XP_017283658.1, rho GDP-dissociation inhibitor 1, Kryptolebias marmoratus

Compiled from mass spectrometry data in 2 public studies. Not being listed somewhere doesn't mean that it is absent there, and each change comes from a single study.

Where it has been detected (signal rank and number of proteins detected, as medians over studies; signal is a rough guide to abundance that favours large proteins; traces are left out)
- gonad [#160 of 370 (1 study)]
- forebrain [#400 of 1200 (1 study)]
- brain [#480 of 810 (1 study)]